## Plasmodium falciparum PF3D7_0314100.1 (Vesicle transport v-SNARE protein, putative)

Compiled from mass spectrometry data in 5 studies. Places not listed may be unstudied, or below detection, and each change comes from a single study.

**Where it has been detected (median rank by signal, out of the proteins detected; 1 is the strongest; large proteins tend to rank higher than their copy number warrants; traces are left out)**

* gametocytes  no. 980 of 4300 (1 study)
* cultured cells  no. 1400 of 3800 (2 studies, 940 to 1800)
* asexual blood stage (Plasmodium falciparum with Homo sapiens)  no. 2100 of 5900 (1 study)

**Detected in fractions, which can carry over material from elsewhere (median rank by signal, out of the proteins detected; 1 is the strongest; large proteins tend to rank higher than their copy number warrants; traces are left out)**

* gametocytes, 25-35% sucrose fraction  no. 380 of 1600 (1 study)

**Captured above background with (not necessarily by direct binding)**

* rapalog-induced miniTurbo recruitment to PfVAP vs no rapalog — streptavidin pull-downs from Plasmodium falciparum 3D7 blood-stage parasites expressing 2xFKBP-PfVAP and FRB-miniTurbo — 3.3× (n=3)